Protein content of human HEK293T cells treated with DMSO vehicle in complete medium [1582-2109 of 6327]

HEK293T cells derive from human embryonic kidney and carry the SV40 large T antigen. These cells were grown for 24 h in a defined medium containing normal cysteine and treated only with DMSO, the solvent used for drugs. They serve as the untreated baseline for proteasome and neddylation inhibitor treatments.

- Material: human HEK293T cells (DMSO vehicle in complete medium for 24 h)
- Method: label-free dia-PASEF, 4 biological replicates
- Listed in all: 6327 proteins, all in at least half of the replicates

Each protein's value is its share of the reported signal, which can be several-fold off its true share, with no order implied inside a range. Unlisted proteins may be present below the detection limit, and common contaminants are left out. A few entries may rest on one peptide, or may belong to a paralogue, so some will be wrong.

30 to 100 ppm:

| gene | protein name |
| --- | --- |
| AAK1 | AP2-associated protein kinase 1 |
| AARS1 | Alanine--tRNA ligase, cytoplasmic |
| ABL2 | Tyrosine-protein kinase ABL2 |
| ABLIM1 | Actin-binding LIM protein 1 |
| ACBD6 | Acyl-CoA-binding domain-containing protein 6 |
| ACLY | ATP-citrate synthase |
| ACTR1A | Alpha-centractin |
| ACTR3 | Actin-related protein 3 |
| ADD2 | Beta-adducin |
| ADD3 | Gamma-adducin |
| ADNP | Activity-dependent neuroprotector homeobox protein |
| ADSS2 | Adenylosuccinate synthetase isozyme 2 |
| AHCTF1 | Protein ELYS |
| AHNAK2 | Protein AHNAK2 |
| AIF1L | Allograft inflammatory factor 1-like |
| AIP | AH receptor-interacting protein |
| AKAP9 | A-kinase anchor protein 9 |
| AKR1A1 | Aldo-keto reductase family 1 member A1 |
| AKR1B1 | Aldo-keto reductase family 1 member B1 |
| ALDOC | Fructose-bisphosphate aldolase C |
| AMOTL1 | Angiomotin-like protein 1 |
| ANK3 | Ankyrin-3 |
| ANKLE2 | Ankyrin repeat and LEM domain-containing protein 2 |
| ANKRD54 | Ankyrin repeat domain-containing protein 54 |
| ANXA6 | Annexin A6 |
| ANXA7 | Annexin A7 |
| APC | Adenomatous polyposis coli protein |
| APRT | Adenine phosphoribosyltransferase |
| ARCN1 | Coatomer subunit delta |
| ARF4 | ADP-ribosylation factor 4 |
| ARFIP1 | Arfaptin-1 |
| ARID1B | AT-rich interactive domain-containing protein 1B |
| ARID3B | AT-rich interactive domain-containing protein 3B |
| ARID4B | AT-rich interactive domain-containing protein 4B |
| ATF2 | Cyclic AMP-dependent transcription factor ATF-2 |
| ATF7IP | Activating transcription factor 7-interacting protein 1 |
| ATP5F1E/ATP5F1EP2 | ATP synthase F(1) complex subunit epsilon, mitochondrial |
| BBX | HMG box transcription factor BBX |
| BCL9 | B-cell CLL/lymphoma 9 protein |
| BCR | Breakpoint cluster region protein |
| BLM | RecQ-like DNA helicase BLM |
| BOP1 | Ribosome biogenesis protein BOP1 |
| BRCA1 | Breast cancer type 1 susceptibility protein |
| BRD8 | Bromodomain-containing protein 8 |
| BYSL | Bystin |
| C15orf39 | Uncharacterized protein C15orf39 |
| C1orf226 | Uncharacterized protein C1orf226 |
| C4orf46 | Renal cancer differentiation gene 1 protein |
| CAMSAP2 | Calmodulin-regulated spectrin-associated protein 2 |
| CAND1 | Cullin-associated NEDD8-dissociated protein 1 |
| CAP1 | Adenylyl cyclase-associated protein 1 |
| CAPZB | F-actin-capping protein subunit beta |
| CAVIN1 | Caveolae-associated protein 1 |
| CBLL1 | E3 ubiquitin-protein ligase Hakai |
| CBX8 | Chromobox protein homolog 8 |
| CCDC174 | Coiled-coil domain-containing protein 174 |
| CCDC25 | Coiled-coil domain-containing protein 25 |
| CCDC91 | Coiled-coil domain-containing protein 91 |
| CD59 | CD59 glycoprotein |
| CD99 | CD99 antigen |
| CDC25C | M-phase inducer phosphatase 3 |
| CDC40 | Pre-mRNA-processing factor 17 |
| CDCA2 | Cell division cycle-associated protein 2 |
| CDCA3 | Cell division cycle-associated protein 3 |
| CDH2 | Cadherin-2 |
| CDK11B | Cyclin-dependent kinase 11B |
| CDK12 | Cyclin-dependent kinase 12 |
| CDKN2AIP | CDKN2A-interacting protein |
| CDKN2C | Cyclin-dependent kinase 4 inhibitor C |
| CDYL | Chromodomain Y-like protein |
| CENPC | Centromere protein C |
| CEP131 | Centrosomal protein of 131 kDa |
| CEP350 | Centrosome-associated protein 350 |
| CEP85 | Centrosomal protein of 85 kDa |
| CFAP36 | Cilia- and flagella-associated protein 36 |
| CFL2 | Cofilin-2 |
| CGN | Cingulin |
| CHAF1B | Chromatin assembly factor 1 subunit B |
| CHCHD6 | MICOS complex subunit MIC25 |
| CIAO1 | Probable cytosolic iron-sulfur protein assembly protein CIAO1 |
| CIZ1 | Cip1-interacting zinc finger protein |
| CKAP5 | Cytoskeleton-associated protein 5 |
| CKS2 | Cyclin-dependent kinases regulatory subunit 2 |
| CLASP2 | CLIP-associating protein 2 |
| CLIC4 | Chloride intracellular channel protein 4 |
| CLTC | Clathrin heavy chain 1 |
| CMTR1 | Cap-specific mRNA (nucleoside-2'-O-)-methyltransferase 1 |
| CNN2 | Calponin-2 |
| CNOT2 | CCR4-NOT transcription complex subunit 2 |
| CNP | 2',3'-cyclic-nucleotide 3'-phosphodiesterase |
| CNPY4 | Protein canopy homolog 4 |
| COA5 | Cytochrome c oxidase assembly factor 5 |
| COL4A2 | Collagen alpha-2(IV) chain |
| CORO1B | Coronin-1B |
| CORO1C | Coronin-1C |
| CREBBP | CREB-binding protein |
| CRK | Adapter molecule crk |
| CROCC | Rootletin |
| CSE1L | Exportin-2 |
| CSNK2B | Casein kinase II subunit beta |
| CTDSPL2 | CTD small phosphatase-like protein 2 |
| CTNNBIP1 | Beta-catenin-interacting protein 1 |
| CUEDC2 | CUE domain-containing protein 2 |
| CWC25 | Pre-mRNA-splicing factor CWC25 homolog |
| CWF19L2 | CWF19-like protein 2 |
| CYB5B | Cytochrome b5 type B |
| DARS1 | Aspartate--tRNA ligase, cytoplasmic |
| DAXX | Death domain-associated protein 6 |
| DDIT3 | DNA damage-inducible transcript 3 protein |
| DDX19A | ATP-dependent RNA helicase DDX19A |
| DDX20 | Probable ATP-dependent RNA helicase DDX20 |
| DERPC | Decreased expression in renal and prostate cancer protein |
| DIAPH1 | Protein diaphanous homolog 1 |
| DLGAP4 | Disks large-associated protein 4 |
| DLST | Dihydrolipoyllysine-residue succinyltransferase component of 2-oxoglutarate dehydrogenase complex, mitochondrial |
| DNAAF2 | Protein kintoun |
| DNAJB6 | DnaJ homolog subfamily B member 6 |
| DNAJC11 | DnaJ homolog subfamily C member 11 |
| DNAJC2 | DnaJ homolog subfamily C member 2 |
| DNAJC7 | DnaJ homolog subfamily C member 7 |
| DNLZ | DNL-type zinc finger protein |
| DNM2 | Dynamin-2 |
| DTNBP1 | Dysbindin |
| DVL2 | Segment polarity protein dishevelled homolog DVL-2 |
| DYNC1LI2 | Cytoplasmic dynein 1 light intermediate chain 2 |
| DYNC2I1 | Cytoplasmic dynein 2 intermediate chain 1 |
| EDARADD | Ectodysplasin-A receptor-associated adapter protein |
| EDC3 | Enhancer of mRNA-decapping protein 3 |
| EEF1E1 | Eukaryotic translation elongation factor 1 epsilon-1 |
| EHMT2 | Histone-lysine N-methyltransferase EHMT2 |
| EIF2A | Eukaryotic translation initiation factor 2A |
| EIF2S1 | Eukaryotic translation initiation factor 2 subunit 1 |
| EIF3E | Eukaryotic translation initiation factor 3 subunit E |
| EIF3F | Eukaryotic translation initiation factor 3 subunit F |
| EIF3H | Eukaryotic translation initiation factor 3 subunit H |
| EIF3K | Eukaryotic translation initiation factor 3 subunit K |
| EIF4E | Eukaryotic translation initiation factor 4E |
| EIF4G3 | Eukaryotic translation initiation factor 4 gamma 3 |
| ENO2 | Gamma-enolase |
| EPS15 | Epidermal growth factor receptor substrate 15 |
| EPS15L1 | Epidermal growth factor receptor substrate 15-like 1 |
| ERP44 | Endoplasmic reticulum resident protein 44 |
| ETFB | Electron transfer flavoprotein subunit beta |
| EXO1 | Exonuclease 1 |
| EXOSC3 | Exosome complex component RRP40 |
| EXOSC6 | Exosome complex component MTR3 |
| EXOSC7 | Exosome complex component RRP42 |
| EZH2 | Histone-lysine N-methyltransferase EZH2 |
| FAM117B | Protein FAM117B |
| FAM133B | Protein FAM133B |
| FAM32A | Protein FAM32A |
| FAM50A | Protein FAM50A |
| FAM76A | Protein FAM76A |
| FASN | Fatty acid synthase |
| FBLIM1 | Filamin-binding LIM protein 1 |
| FEZ2 | Fasciculation and elongation protein zeta-2 |
| FHL2 | Four and a half LIM domains protein 2 |
| FIZ1 | Flt3-interacting zinc finger protein 1 |
| FKBP14 | Peptidyl-prolyl cis-trans isomerase FKBP14 |
| FKBP15 | FK506-binding protein 15 |
| FLNB | Filamin-B |
| FOSB | Protein FosB |
| FOXO3 | Forkhead box protein O3 |
| FSTL1 | Follistatin-related protein 1 |
| FXR1 | RNA-binding protein FXR1 |
| FXR2 | RNA-binding protein FXR2 |
| GAA | Lysosomal alpha-glucosidase |
| GABPA | GA-binding protein alpha chain |
| GABPB1 | GA-binding protein subunit beta-1 |
| GANAB | Neutral alpha-glucosidase AB |
| GAPVD1 | GTPase-activating protein and VPS9 domain-containing protein 1 |
| GATAD2A | Transcriptional repressor p66-alpha |
| GCN1 | Stalled ribosome sensor GCN1 |
| GINS4 | DNA replication complex GINS protein SLD5 |
| GIPC1 | PDZ domain-containing protein GIPC1 |
| GLCCI1 | Glucocorticoid-induced transcript 1 protein |
| GLUL | Glutamine synthetase |
| GM2A | Ganglioside GM2 activator |
| GNL3 | Guanine nucleotide-binding protein-like 3 |
| GNPDA1 | Glucosamine-6-phosphate deaminase 1 |
| GOLM1 | Golgi membrane protein 1 |
| GPATCH1 | G patch domain-containing protein 1 |
| GPBP1 | Vasculin |
| GRWD1 | Glutamate-rich WD repeat-containing protein 1 |
| GSPT1 | Eukaryotic peptide chain release factor GTP-binding subunit ERF3A |
| GSTM3 | Glutathione S-transferase Mu 3 |
| GSTO1 | Glutathione S-transferase omega-1 |
| GTF3C6 | General transcription factor 3C polypeptide 6 |
| GTPBP3 | 5-taurinomethyluridine-[tRNA] synthase subunit GTPB3, mitochondrial |
| GTSE1 | G2 and S phase-expressed protein 1 |
| GYG1 | Glycogenin-1 |
| HAUS1 | HAUS augmin-like complex subunit 1 |
| HAUS6 | HAUS augmin-like complex subunit 6 |
| HAUS8 | HAUS augmin-like complex subunit 8 |
| HDAC1 | Histone deacetylase 1 |
| HEBP1 | Heme-binding protein 1 |
| HGS | Hepatocyte growth factor-regulated tyrosine kinase substrate |
| HIC2 | Hypermethylated in cancer 2 protein |
| HLA-C | HLA class I histocompatibility antigen, C alpha chain |
| HMGN3 | High mobility group nucleosome-binding domain-containing protein 3 |
| HNRNPUL2 | Heterogeneous nuclear ribonucleoprotein U-like protein 2 |
| HOMER1 | Homer protein homolog 1 |
| HOOK3 | Protein Hook homolog 3 |
| HOXB6 | Homeobox protein Hox-B6 |
| HSF1 | Heat shock factor protein 1 |
| HUWE1 | E3 ubiquitin-protein ligase HUWE1 |
| IFT22 | Intraflagellar transport protein 22 homolog |
| IGFBP2 | Insulin-like growth factor-binding protein 2 |
| ILF2 | Interleukin enhancer-binding factor 2 |
| INCENP | Inner centromere protein |
| ING5 | Inhibitor of growth protein 5 |
| IRGQ | Immunity-related GTPase family Q protein |
| JPH1 | Junctophilin-1 |
| KARS1 | Lysine--tRNA ligase |
| KAT7 | Histone acetyltransferase KAT7 |
| KCTD12 | BTB/POZ domain-containing protein KCTD12 |
| KCTD3 | BTB/POZ domain-containing protein KCTD3 |
| KIF20B | Kinesin-like protein KIF20B |
| KIF2C | Kinesin-like protein KIF2C |
| KIF5B | Kinesin-1 heavy chain |
| KLC2 | Kinesin light chain 2 |
| KLRG2 | Killer cell lectin-like receptor subfamily G member 2 |
| LAP3 | Cytosol aminopeptidase |
| LARS1 | Leucine--tRNA ligase, cytoplasmic |
| LBH | Protein LBH |
| LENG1 | Leukocyte receptor cluster member 1 |
| LIG1 | DNA ligase 1 |
| LIG3 | DNA ligase 3 |
| LIMD2 | LIM domain-containing protein 2 |
| LIN52 | Protein lin-52 homolog |
| LNPK | Endoplasmic reticulum junction formation protein lunapark |
| LONP1 | Lon protease homolog, mitochondrial |
| LPP | Lipoma-preferred partner |
| LRRC47 | Leucine-rich repeat-containing protein 47 |
| LSM2 | U6 snRNA-associated Sm-like protein LSm2 |
| LYN | Tyrosine-protein kinase Lyn |
| LYSMD1 | LysM and putative peptidoglycan-binding domain-containing protein 1 |
| MAGED1 | Melanoma-associated antigen D1 |
| MAP1A | Microtubule-associated protein 1A |
| MAP1S | Microtubule-associated protein 1S |
| MAPRE3 | Microtubule-associated protein RP/EB family member 3 |
| MARF1 | Meiosis regulator and mRNA stability factor 1 |
| MARK2 | Serine/threonine-protein kinase MARK2 |
| MBD1 | Methyl-CpG-binding domain protein 1 |
| MCAM | Cell surface glycoprotein MUC18 |
| MCM2 | DNA replication licensing factor MCM2 |
| MCM4 | DNA replication licensing factor MCM4 |
| MCM5 | DNA replication licensing factor MCM5 |
| MCM7 | DNA replication licensing factor MCM7 |
| MED1 | Mediator of RNA polymerase II transcription subunit 1 |
| MED11 | Mediator of RNA polymerase II transcription subunit 11 |
| METAP1 | Methionine aminopeptidase 1 |
| METAP2 | Methionine aminopeptidase 2 |
| MIA2 | Melanoma inhibitory activity protein 2 |
| MID1 | E3 ubiquitin-protein ligase Midline-1 |
| MKRN1 | E3 ubiquitin-protein ligase makorin-1 |
| MLF2 | Myeloid leukemia factor 2 |
| MND1 | Meiotic nuclear division protein 1 homolog |
| MORC3 | MORC family CW-type zinc finger protein 3 |
| MORF4L2 | Mortality factor 4-like protein 2 |
| MPHOSPH8 | M-phase phosphoprotein 8 |
| MPHOSPH9 | M-phase phosphoprotein 9 |
| MRE11 | Double-strand break repair protein MRE11 |
| MRPL14 | Large ribosomal subunit protein uL14m |
| MRPL34 | Large ribosomal subunit protein bL34m |
| MRPS18C | Small ribosomal subunit protein bS18m |
| MSI2 | RNA-binding protein Musashi homolog 2 |
| MSL1 | Male-specific lethal 1 homolog |
| MTFR1L | Mitochondrial fission regulator 1-like |
| NAA15 | N-alpha-acetyltransferase 15, NatA auxiliary subunit |
| NARS1 | Asparagine--tRNA ligase, cytoplasmic |
| NCAM1 | Neural cell adhesion molecule 1 |
| NDUFA7 | NADH dehydrogenase [ubiquinone] 1 alpha subcomplex subunit 7 |
| NDUFAF8 | NADH dehydrogenase [ubiquinone] 1 alpha subcomplex assembly factor 8 |
| NEK3 | Serine/threonine-protein kinase Nek3 |
| NEK9 | Serine/threonine-protein kinase Nek9 |
| NEXN | Nexilin |
| NGLY1 | Peptide-N(4)-(N-acetyl-beta-glucosaminyl)asparagine amidase |
| NHSL1 | NHS-like protein 1 |
| NHSL3 | NHS-like protein 3 |
| NIFK | MKI67 FHA domain-interacting nucleolar phosphoprotein |
| NKRF | NF-kappa-B-repressing factor |
| NKTR | NK-tumor recognition protein |
| NMT1 | Glycylpeptide N-tetradecanoyltransferase 1 |
| NOP58 | Nucleolar protein 58 |
| NPEPPS | Puromycin-sensitive aminopeptidase |
| NRF1 | Nuclear respiratory factor 1 |
| NTPCR | Cancer-related nucleoside-triphosphatase |
| NUDT3 | Diphosphoinositol polyphosphate phosphohydrolase 1 |
| NUDT9 | ADP-ribose pyrophosphatase, mitochondrial |
| NUMB | Protein numb homolog |
| NUSAP1 | Nucleolar and spindle-associated protein 1 |
| OBI1 | ORC ubiquitin ligase 1 |
| OCIAD1 | OCIA domain-containing protein 1 |
| OCRL | Inositol polyphosphate 5-phosphatase OCRL |
| OTUD4 | OTU domain-containing protein 4 |
| OXLD1 | Oxidoreductase-like domain-containing protein 1 |
| OXSR1 | Serine/threonine-protein kinase OSR1 |
| PABIR1 | PPP2R1A-PPP2R2A-interacting phosphatase regulator 1 |
| PABIR2 | PABIR family member 2 |
| PACSIN2 | Protein kinase C and casein kinase substrate in neurons protein 2 |
| PAFAH1B3 | Platelet-activating factor acetylhydrolase IB subunit alpha1 |
| PAG1 | Phosphoprotein associated with glycosphingolipid-enriched microdomains 1 |
| PAIP1 | Polyadenylate-binding protein-interacting protein 1 |
| PALLD | Palladin |
| PALM | Paralemmin-1 |
| PARG | Poly(ADP-ribose) glycohydrolase |
| PARN | Poly(A)-specific ribonuclease PARN |
| PCBD2 | Pterin-4-alpha-carbinolamine dehydratase 2 |
| PCF11 | Pre-mRNA cleavage complex 2 protein Pcf11 |
| PDCD4 | Programmed cell death protein 4 |
| PDCL3 | Phosducin-like protein 3 |
| PDXDC1 | Pyridoxal-dependent decarboxylase domain-containing protein 1 |
| PELP1 | Proline-, glutamic acid- and leucine-rich protein 1 |
| PFKL | ATP-dependent 6-phosphofructokinase, liver type |
| PHB2 | Prohibitin-2 |
| PHRF1 | PHD and RING finger domain-containing protein 1 |
| PJA1 | E3 ubiquitin-protein ligase Praja-1 |
| PKIG | cAMP-dependent protein kinase inhibitor gamma |
| PKN2 | Serine/threonine-protein kinase N2 |
| PLOD3 | Multifunctional procollagen lysine hydroxylase and glycosyltransferase LH3 |
| PML | Protein PML |
| POGZ | Pogo transposable element with ZNF domain |
| POLA2 | DNA polymerase alpha subunit B |
| POLDIP3 | Polymerase delta-interacting protein 3 |
| POLR2A | DNA-directed RNA polymerase II subunit RPB1 |
| POLR2C | DNA-directed RNA polymerase II subunit RPB3 |
| POLR2K | DNA-directed RNA polymerases I, II, and III subunit RPABC4 |
| POU2F1 | POU domain, class 2, transcription factor 1 |
| PPAT | Amidophosphoribosyltransferase |
| PPIG | Peptidyl-prolyl cis-trans isomerase G |
| PPIL4 | Peptidyl-prolyl cis-trans isomerase-like 4 |
| PPM1A | Protein phosphatase 1A |
| PPP1R14C | Protein phosphatase 1 regulatory subunit 14C |
| PPP1R9A | Neurabin-1 |
| PPP2R1A | Serine/threonine-protein phosphatase 2A 65 kDa regulatory subunit A alpha isoform |
| PPP2R2A | Serine/threonine-protein phosphatase 2A 55 kDa regulatory subunit B alpha isoform |
| PPP6R1 | Serine/threonine-protein phosphatase 6 regulatory subunit 1 |
| PRC1 | Protein regulator of cytokinesis 1 |
| PRMT5 | Protein arginine N-methyltransferase 5 |
| PROCR | Endothelial protein C receptor |
| PROSER2 | Proline and serine-rich protein 2 |
| PRPF19 | Pre-mRNA-processing factor 19 |
| PRPS1 | Ribose-phosphate pyrophosphokinase 1 |
| PSMA3 | Proteasome subunit alpha type-3 |
| PSMA4 | Proteasome subunit alpha type-4 |
| PSMA7 | Proteasome subunit alpha type-7 |
| PSMB4 | Proteasome subunit beta type-4 |
| PSMC1 | 26S proteasome regulatory subunit 4 |
| PSMC2 | 26S proteasome regulatory subunit 7 |
| PSMC4 | 26S proteasome regulatory subunit 6B |
| PSMC6 | 26S proteasome regulatory subunit 10B |
| PTK7 | Inactive tyrosine-protein kinase 7 |
| PUM2 | Pumilio homolog 2 |
| PXN | Paxillin |
| PYGO2 | Pygopus homolog 2 |
| QKI | KH domain-containing RNA-binding protein QKI |
| R3HCC1L | Coiled-coil domain-containing protein R3HCC1L |
| RAB11B | Ras-related protein Rab-11B |
| RAB1A | Ras-related protein Rab-1A |
| RAB3GAP2 | Rab3 GTPase-activating protein non-catalytic subunit |
| RAC3 | Ras-related C3 botulinum toxin substrate 3 |
| RAI1 | Retinoic acid-induced protein 1 |
| RAMACL | RNA guanine-N7 methyltransferase-activating subunit-like protein |
| RANGAP1 | Ran GTPase-activating protein 1 |
| RAPGEF6 | Rap guanine nucleotide exchange factor 6 |
| RAPH1 | Ras-associated and pleckstrin homology domains-containing protein 1 |
| RAVER2 | Ribonucleoprotein PTB-binding 2 |
| RBFOX2 | RNA binding protein fox-1 homolog 2 |
| RBM12 | RNA-binding protein 12 |
| RBM12B | RNA-binding protein 12B |
| RBM25 | RNA-binding protein 25 |
| RBM27 | RNA-binding protein 27 |
| RBM28 | RNA-binding protein 28 |
| RBM41 | RNA-binding protein 41 |
| RBM42 | RNA-binding protein 42 |
| RBM4B | RNA-binding protein 4B |
| RBM7 | RNA-binding protein 7 |
| RBSN | Rabenosyn-5 |
| RDX | Radixin |
| REPS1 | RalBP1-associated Eps domain-containing protein 1 |
| REXO2 | Oligoribonuclease, mitochondrial |
| REXO4 | RNA exonuclease 4 |
| RFX1 | MHC class II regulatory factor RFX1 |
| RHOA | Transforming protein RhoA |
| RIOK1 | Serine/threonine-protein kinase RIO1 |
| RNF138 | E3 ubiquitin-protein ligase RNF138 |
| RNF169 | E3 ubiquitin-protein ligase RNF169 |
| RPGRIP1L | Protein fantom |
| RPL18A | Large ribosomal subunit protein eL20 |
| RPL35A | Large ribosomal subunit protein eL33 |
| RPL36AL | Ribosomal protein eL42-like |
| RPP25 | Ribonuclease P protein subunit p25 |
| RPS23 | Small ribosomal subunit protein uS12 |
| RPS26 | Small ribosomal subunit protein eS26 |
| RRM2 | Ribonucleoside-diphosphate reductase subunit M2 |
| RRP1 | Ribosomal RNA processing protein 1 homolog A |
| RRP36 | Ribosomal RNA processing protein 36 homolog |
| RSF1 | Remodeling and spacing factor 1 |
| RTN3 | Reticulon-3 |
| RUVBL1 | RuvB-like 1 |
| SAMHD1 | Deoxynucleoside triphosphate triphosphohydrolase SAMHD1 |
| SAR1A | Small COPII coat GTPase SAR1A |
| SCAMP3 | Secretory carrier-associated membrane protein 3 |
| SCAMP4 | Secretory carrier-associated membrane protein 4 |
| SCAND1 | SCAN domain-containing protein 1 |
| SCRIB | Protein scribble homolog |
| SCYL1 | N-terminal kinase-like protein |
| SDHAF2 | Succinate dehydrogenase assembly factor 2, mitochondrial |
| SEC31A | Protein transport protein Sec31A |
| SEC61B | Protein transport protein Sec61 subunit beta |
| SEC63 | Translocation protein SEC63 homolog |
| SEPTIN7 | Septin-7 |
| SERPINH1 | Serpin H1 |
| SETD2 | Histone-lysine N-methyltransferase SETD2 |
| SF3A3 | Splicing factor 3A subunit 3 |
| SH3PXD2B | SH3 and PX domain-containing protein 2B |
| SHMT2 | Serine hydroxymethyltransferase, mitochondrial |
| SIK3 | Serine/threonine-protein kinase SIK3 |
| SKIC8 | Superkiller complex protein 8 |
| SLAIN1 | SLAIN motif-containing protein 1 |
| SLC39A6 | Zinc transporter ZIP6 |
| SLC7A5 | Large neutral amino acids transporter small subunit 1 |
| SMARCAD1 | SWI/SNF-related matrix-associated actin-dependent regulator of chromatin subfamily A containing DEAD/H box 1 |
| SMC1A | Structural maintenance of chromosomes protein 1A |
| SMS | Spermine synthase |
| SNRPN/SNRPB | Small nuclear ribonucleoprotein-associated protein N |
| SNX15 | Sorting nexin-15 |
| SNX5 | Sorting nexin-5 |
| SOS1 | Son of sevenless homolog 1 |
| SP3 | Transcription factor Sp3 |
| SPA17 | Sperm surface protein Sp17 |
| SPECC1L | Cytospin-A |
| SPTY2D1 | Protein SPT2 homolog |
| SRCAP | Helicase SRCAP |
| SRFBP1 | Serum response factor-binding protein 1 |
| SRM | Spermidine synthase |
| SRPRB | Signal recognition particle receptor subunit beta |
| SRRT | Serrate RNA effector molecule homolog |
| SRSF8 | Serine/arginine-rich splicing factor 8 |
| SSBP3 | Single-stranded DNA-binding protein 3 |
| SSR1 | Translocon-associated protein subunit alpha |
| STIM1 | Stromal interaction molecule 1 |
| STK26 | Serine/threonine-protein kinase 26 |
| STOML2 | Stomatin-like protein 2, mitochondrial |
| STRN4 | Striatin-4 |
| STXBP4 | Syntaxin-binding protein 4 |
| SUGP1 | SURP and G-patch domain-containing protein 1 |
| SUGP2 | SURP and G-patch domain-containing protein 2 |
| SUPT6H | Transcription elongation factor SPT6 |
| SVBP | Small vasohibin-binding protein |
| TADA3 | Transcriptional adapter 3 |
| TALDO1 | Transaldolase |
| TANK | TRAF family member-associated NF-kappa-B activator |
| TARDBP | TAR DNA-binding protein 43 |
| TASOR2 | Protein TASOR 2 |
| TBC1D10B | TBC1 domain family member 10B |
| TBCB | Tubulin-folding cofactor B |
| TBKBP1 | TANK-binding kinase 1-binding protein 1 |
| TBL1XR1 | F-box-like/WD repeat-containing protein TBL1XR1 |
| TES | Testin |
| TFDP1 | Transcription factor Dp-1 |
| TFG | Protein TFG |
| THOC3 | THO complex subunit 3 |
| THUMPD1 | THUMP domain-containing protein 1 |
| TIAL1 | Nucleolysin TIAR |
| TIMM44 | Mitochondrial import inner membrane translocase subunit TIM44 |
| TJP2 | Tight junction protein 2 |
| TLE3 | Transducin-like enhancer protein 3 |
| TLN1 | Talin-1 |
| TMX1 | Thioredoxin-related transmembrane protein 1 |
| TNFRSF10B | Tumor necrosis factor receptor superfamily member 10B |
| TNIP1 | TNFAIP3-interacting protein 1 |
| TNRC6B | Trinucleotide repeat-containing gene 6B protein |
| TOM1 | Target of Myb1 membrane trafficking protein |
| TOMM34 | Mitochondrial import receptor subunit TOM34 |
| TOR1AIP1 | Torsin-1A-interacting protein 1 |
| TRAF3IP1 | TRAF3-interacting protein 1 |
| TRIM33 | E3 ubiquitin-protein ligase TRIM33 |
| TRIP11 | Thyroid receptor-interacting protein 11 |
| TRIP12 | E3 ubiquitin-protein ligase TRIP12 |
| TTC4 | Tetratricopeptide repeat protein 4 |
| TUBB2B | Tubulin beta-2B chain |
| TUFM | Elongation factor Tu, mitochondrial |
| TXLNG | Gamma-taxilin |
| TXNDC9 | Thioredoxin domain-containing protein 9 |
| UACA | Uveal autoantigen with coiled-coil domains and ankyrin repeats |
| UAP1 | UDP-N-acetylhexosamine pyrophosphorylase |
| UBA2 | SUMO-activating enzyme subunit 2 |
| UBAP1 | Ubiquitin-associated protein 1 |
| UBE2D3/UBE2D2 | Ubiquitin-conjugating enzyme E2 D3 |
| UBE2I | SUMO-conjugating enzyme UBC9 |
| UBE2K | Ubiquitin-conjugating enzyme E2 K |
| UBE2M | NEDD8-conjugating enzyme Ubc12 |
| UBE2O | (E3-independent) E2 ubiquitin-conjugating enzyme |
| UBE2V1 | Ubiquitin-conjugating enzyme E2 variant 1 |
| UMAD1 | UBAP1-MVB12-associated (UMA)-domain containing protein 1 |
| USF1 | Upstream stimulatory factor 1 |
| USO1 | General vesicular transport factor p115 |
| USP36 | Ubiquitin carboxyl-terminal hydrolase 36 |
| USP8 | Ubiquitin carboxyl-terminal hydrolase 8 |
| VCL | Vinculin |
| VPS72 | Vacuolar protein sorting-associated protein 72 homolog |
| WAC | WW domain-containing adapter protein with coiled-coil |
| WASF2 | Actin-binding protein WASF2 |
| WASHC2C | WASH complex subunit 2C |
| WDR33 | pre-mRNA 3' end processing protein WDR33 |
| WDR55 | WD repeat-containing protein 55 |
| WNK2 | Serine/threonine-protein kinase WNK2 |
| XIAP | E3 ubiquitin-protein ligase XIAP |
| XRCC4 | DNA repair protein XRCC4 |
| XRN2 | 5'-3' exoribonuclease 2 |
| YY2 | Transcription factor YY2 |
| ZCCHC9 | Zinc finger CCHC domain-containing protein 9 |
| ZDBF2 | DBF4-type zinc finger-containing protein 2 |
| ZEB1 | Zinc finger E-box-binding homeobox 1 |
| ZEB2 | Zinc finger E-box-binding homeobox 2 |
| ZFAND1 | AN1-type zinc finger protein 1 |
| ZFAND5 | AN1-type zinc finger protein 5 |
| ZFYVE16 | Zinc finger FYVE domain-containing protein 16 |
| ZFYVE19 | Abscission/NoCut checkpoint regulator |
| ZIC2 | Zinc finger protein ZIC 2 |
| ZMYND8 | MYND-type zinc finger-containing chromatin reader ZMYND8 |
| ZNF318 | Zinc finger protein 318 |
| ZNF609 | Zinc finger protein 609 |
| ZNF771 | Zinc finger protein 771 |
| ZSCAN26 | Zinc finger and SCAN domain-containing protein 26 |
| ZZZ3 | ZZ-type zinc finger-containing protein 3 |